Mus musculus Dcps – m7GpppX diphosphatase (entries 1 to 203 of 407)

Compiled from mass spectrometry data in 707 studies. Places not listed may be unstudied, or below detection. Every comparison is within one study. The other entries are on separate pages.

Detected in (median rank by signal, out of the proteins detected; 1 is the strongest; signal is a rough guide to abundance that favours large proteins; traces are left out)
  marginal zone B cells — #280 of 4900 (1 study)
  splenic marginal zone B cells — #280 of 4900 (1 study)
  spleen B cells — #340 of 5900 (2 studies, 290 to 380)
  spleen T cells — #280 of 3300 (1 study)
  naive CD8+ T cells — #340 of 4700 (2 studies, 280 to 400)
  activated splenocytes — #360 of 5000 (1 study)
  B cells — #430 of 6000 (3 studies, 240 to 1800)
  activated B cells — #540 of 7800 (2 studies, 480 to 600)
  pancreatic epithelial cells — #470 of 5400 (1 study)
  preMegE bone marrow progenitors — #420 of 4200 (1 study)
  rod photoreceptors — #220 of 1100 (1 study)
  natural killer cells — #470 of 4600 (2 studies, 440 to 490)
  preCFU-E bone marrow progenitors — #470 of 4400 (1 study)
  CD4+ T cells — #550 of 6100 (9 studies, middle half 460 to 840)
  neuroblastoma tumor — #650 of 8200 (2 studies, 500 to 800)
  spleen — #560 of 6100 (13 studies, middle half 450 to 850)
  naive CD4+ T cells — #430 of 3500 (4 studies, 220 to 750)
  microglia — #580 of 6100 (8 studies, middle half 460 to 850)
  cortical cultures — #480 of 4200 (1 study)
  retinal progenitor cells — #510 of 4700 (1 study)
  C2C12 myoblasts — #310 of 1700 (1 study)
  cytotoxic T cells — #620 of 6600 (5 studies, 470 to 1000)
  dentate gyrus granule cell layer — #500 of 3700 (1 study)
  neural retina — #650 of 6200 (2 studies, 600 to 710)
  CD8+ T cells — #680 of 6500 (15 studies, middle half 590 to 870)
  ML-1 cells — #720 of 7000 (1 study)
  triceps brachii muscle — #390 of 2000 (1 study)
  spermatocytes — #730 of 7000 (1 study)
  thymus — #770 of 7800 (3 studies, 500 to 1300)
  cortical cultures (Mus musculus with Human alphaherpesvirus 1) — #560 of 4100 (1 study)
  Hoxb8 progenitor cells — #610 of 4800 (1 study)
  forebrain — #780 of 7600 (1 study)
  pluripotent stem cells — #750 of 7000 (1 study)
  blood progenitor cells — #820 of 8300 (1 study)
  peritoneal mast cells — #630 of 4700 (1 study)
  forearm bone — #800 of 6400 (1 study)
  kidney glomerulus — #940 of 8800 (1 study)
  T cells — #720 of 5100 (4 studies, 420 to 840)
  type II pneumocytes — #410 of 1600 (1 study)
  LM3 cells — #780 of 5800 (1 study)
  embryonic cerebral cortex — #810 of 6200 (2 studies, 770 to 850)
  large intestine — #890 of 7300 (1 study)
  pelvis — #810 of 6100 (1 study)
  glomerular endothelial cells — #670 of 4000 (1 study)
  hematopoietic stem cells — #410 of 1500 (3 studies, 190 to 4400)
  somites — #930 of 7500 (1 study)
  RAW264.7 cells (Mus musculus with Streptococcus suis) — #570 of 2800 (1 study)
  neocortex — #780 of 5100 (1 study)
  C2C12 cells — #850 of 6100 (2 studies, 550 to 1100)
  Th17 cells — #740 of 4600 (2 studies, 490 to 1000)
  anterior presomitic mesoderm — #960 of 7500 (1 study)
  dorsal root ganglion macrophages — #480 of 1900 (1 study)
  GT1-7 cells — #680 of 3700 (1 study)
  leukemia stem cells — #870 of 6100 (2 studies, 830 to 910)
  bone marrow inflammatory monocytes — #910 of 6700 (1 study)
  bone marrow pro/pre-B cells — #720 of 4200 (1 study)
  gastruloids — #810 of 5000 (1 study)
  peritoneal exudate cells — #790 of 4700 (1 study)
  retina — #650 of 3100 (15 studies, middle half 600 to 710)
  spermatogonia — #900 of 5900 (2 studies, 750 to 1100)
  liver sinusoidal endothelial cells — #950 of 6500 (1 study)
  fetal liver HSPCs — #730 of 3800 (1 study)
  posterior presomitic mesoderm — #1000 of 7400 (1 study)
  pre-B cells — #660 of 3000 (2 studies, 540 to 780)
  round spermatids — #940 of 6100 (2 studies, 890 to 1000)
  cone photoreceptors — #400 of 1100 (1 study)
  splenic CD4+ T cells — #500 of 1700 (1 study)
  pancreatic islets — #940 of 5900 (5 studies, 640 to 1100)
  ovary — #1000 of 6900 (2 studies, 960 to 1100)
  AML cells — #930 of 5600 (1 study)
  Ba/F3 cells — #880 of 4900 (3 studies, 830 to 1500)
  lung tumor — #890 of 5000 (2 studies, 380 to 1400)
  primary neurons — #1200 of 9200 (1 study)
  spinal cord neural stem cells — #920 of 5400 (1 study)
  activated T cells — #600 of 2300 (1 study)
  femur — #770 of 3700 (2 studies, 730 to 810)
  T-cell blasts — #820 of 4100 (1 study)
  NSC-34 cells — #1000 of 6300 (1 study)
  spinal cord macrophages — #1200 of 8400 (1 study)
  bone marrow monocytes — #830 of 4100 (1 study)
  B16-F10 cells — #1100 of 7400 (1 study)
  seminal vesicle — #310 of 560 (1 study)
  lung neutrophils — #820 of 4000 (2 studies, 660 to 980)
  cortical GFP-negative cells — #820 of 3900 (2 studies, 750 to 900)
  cancer-associated fibroblasts — #980 of 5500 (1 study)
  neural progenitor cells — #640 of 2400 (3 studies, 350 to 960)
  head — #1000 of 5800 (1 study)
  Th2 cells — #1100 of 7200 (2 studies, 1100 to 1200)
  mini-oocytes — #1100 of 6000 (1 study)
  peritoneal macrophages — #1100 of 6800 (1 study)
  BMA3.1A7 cells — #1000 of 5500 (1 study)
  embryo head — #1200 of 7400 (1 study)
  cochlea — #500 of 1300 (1 study)
  forebrain excitatory neurons — #950 of 4700 (1 study)
  hematopoietic progenitor cells — #1100 of 6600 (1 study)
  cortical neurons (Mus musculus with West Nile virus) — #970 of 4800 (1 study)
  BV-2 cells — #1100 of 6000 (5 studies, 900 to 1400)
  sublingual gland — #880 of 3900 (1 study)
  alveolar macrophages — #890 of 4000 (1 study)
  Neuro-2a cells — #1000 of 5200 (4 studies, 840 to 1300)
  NIH-3T3 cells — #950 of 4600 (8 studies, middle half 770 to 1200)
  distal colon — #1100 of 6000 (1 study)
  CGR8 cells — #1100 of 6000 (1 study)
  calvaria — #960 of 4600 (1 study)
  lymph node T cells — #1200 of 7000 (1 study)
  LSK hematopoietic stem and progenitor cells — #560 of 1500 (1 study)
  iKras PDAC cells — #1000 of 5100 (1 study)
  lung fibroblasts — #1200 of 7100 (1 study)
  immortalized bone marrow-derived macrophages — #1000 of 5100 (3 studies, 920 to 1300)
  glomeruli — #1400 of 9700 (1 study)
  induced regulatory T cells — #900 of 3800 (1 study)
  dorsal root ganglion — #1300 of 7900 (3 studies, 1100 to 1700)
  peripheral nerve — #810 of 2900 (1 study)
  bone marrow neutrophils — #960 of 4000 (3 studies, 880 to 1400)
  brain endothelial cells — #920 of 3700 (6 studies, 450 to 1100)
  Hoxb8-derived neutrophils — #960 of 3900 (1 study)
  neural stem cells — #920 of 3600 (4 studies, 710 to 990)
  small intestine — #1200 of 6000 (2 studies, 940 to 1500)
  mesangial cells — #920 of 3500 (1 study)
  bEnd.3 cells — #1200 of 5300 (2 studies, 920 to 1400)
  astrocytes — #1300 of 6800 (2 studies)
  B16 cells — #1200 of 5600 (1 study)
  ileum — #1000 of 3800 (2 studies, 680 to 1400)
  lineage-negative bone marrow cells — #1000 of 4000 (1 study)
  submandibular gland — #1000 of 3900 (1 study)
  trachea — #590 of 1300 (1 study)
  embryonic stem cells — #1200 of 5000 (25 studies, middle half 930 to 1300)
  gonadal adipose tissue — #1300 of 6400 (1 study)
  MutuDC cells — #1400 of 6400 (1 study)
  RAW264.7 cells — #1200 of 5100 (4 studies, 1100 to 1400)
  J774A.1 cells — #1300 of 5900 (1 study)
  splenic red pulp macrophages — #1400 of 6400 (1 study)
  NCU10K cells — #1000 of 3600 (1 study)
  Hoxb8-FL cells — #870 of 2600 (1 study)
  bone marrow — #1100 of 4400 (4 studies, 600 to 1600)
  bronchoalveolar lavage fluid — #740 of 1900 (2 studies, 570 to 920)
  blood basophils — #1000 of 3700 (1 study)
  thalamus — #1600 of 8800 (1 study)
  testis — #1300 of 5500 (8 studies, middle half 850 to 1600)
  abscess interface (Mus musculus with Staphylococcus aureus) — #820 of 2200 (1 study)
  spinal cord stem cell cultures — #1200 of 4900 (1 study)
  lens fiber cells — #840 of 2300 (1 study)
  olfactory bulb — #1100 of 3600 (3 studies, 960 to 1300)
  cultured microglia — #1500 of 7000 (1 study)
  muscle satellite cells — #930 of 2700 (1 study)
  CLU177 cells — #1200 of 4100 (1 study)
  lung — #1400 of 5700 (19 studies, middle half 840 to 1600)
  mammary tumor cells — #960 of 2800 (2 studies, 720 to 1200)
  lung tumor-derived cells — #780 of 1800 (1 study)
  nucleus accumbens — #1300 of 5400 (1 study)
  blood myeloid cells — #1400 of 6000 (1 study)
  small cell lung cancer cells — #1400 of 5700 (1 study)
  cerebellum — #1100 of 3600 (11 studies, middle half 1100 to 1200)
  intestinal organoids — #1400 of 5300 (2 studies, 1300 to 1400)
  bone marrow-derived macrophages — #1500 of 6100 (9 studies, middle half 1300 to 1700)
  renal proximal tubule cells — #840 of 2000 (1 study)
  IMG microglial cells — #1600 of 7700 (2 studies, 1500 to 1800)
  kidney abscess (Mus musculus with Staphylococcus aureus) — #860 of 2100 (1 study)
  activated CD4+ T cells — #1300 of 4600 (2 studies, 1000 to 1500)
  proximal colon — #1500 of 5900 (1 study)
  immortalized macrophages — #1300 of 4900 (1 study)
  back skin — #1100 of 3600 (1 study)
  kidney — #1400 of 5200 (24 studies, middle half 1200 to 1800)
  stomach — #1700 of 7700 (3 studies, 1200 to 2700)
  embryonic fibroblasts — #1400 of 5500 (23 studies, middle half 1300 to 1800)
  N9 microglia — #1500 of 6300 (1 study)
  muscle stem cells — #1500 of 5900 (2 studies, 920 to 2100)
  liver endothelial cells — #1300 of 4100 (1 study)
  kidney cortex — #840 of 1800 (1 study)
  forepaw — #1200 of 3500 (1 study)
  subcutaneous white adipose tissue — #1600 of 6100 (3 studies, 1200 to 1900)
  fibroblasts — #1600 of 6400 (2 studies, 1100 to 2200)
  cortical thymic epithelial cells — #1100 of 2900 (1 study)
  adipose tissue — #1700 of 6500 (1 study)
  paw skin — #1700 of 6900 (2 studies, 1400 to 2000)
  LLC cells — #1500 of 5500 (1 study)
  late 1-cell embryo — #1500 of 5200 (2 studies)
  aorta — #1300 of 4000 (4 studies, 1100 to 2400)
  CT26 cells — #960 of 2100 (1 study)
  bone marrow-derived dendritic cells — #1200 of 3200 (1 study)
  3T3-L1 adipocytes — #1200 of 3000 (1 study)
  blood plasma — #800 of 1400 (3 studies, 730 to 1000)
  cardiac outflow tract — #1700 of 6200 (1 study)
  preosteoclasts — #1600 of 5600 (1 study)
  glomerulus — #1400 of 4200 (5 studies, 1100 to 2300)
  AML12 cells — #1400 of 4100 (3 studies, 930 to 1400)
  blastocyst — #1400 of 4400 (3 studies, 1100 to 2300)
  MII oocytes — #1600 of 5200 (2 studies, 1500 to 1700)
  colon crypt stem cells — #870 of 1600 (1 study)
  midbrain — #1600 of 5100 (1 study)
  aortic root — #1100 of 2400 (1 study)
  pancreatic cancer cells — #1900 of 7100 (1 study)
  frontal cortex — #1600 of 5400 (2 studies)
  γδT17 cells — #1700 of 6100 (1 study)
  Pfa1 cells — #1400 of 4100 (1 study)
  jejunum — #1700 of 5400 (3 studies, 1500 to 1700)
  alveolar type 2 cells — #1400 of 3700 (1 study)
  Hoxb8-derived macrophages — #1600 of 5100 (2 studies, 1400 to 1800)
  sciatic nerve — #1700 of 5500 (6 studies, 780 to 2100)
  colon — #1400 of 3700 (10 studies, middle half 1100 to 1700)
  cardiomyocytes — #1700 of 5800 (2 studies, 1300 to 2200)
  primary myoblasts — #1800 of 6000 (1 study)
  late 2-cell embryo — #1700 of 5200 (2 studies, 1600 to 1700)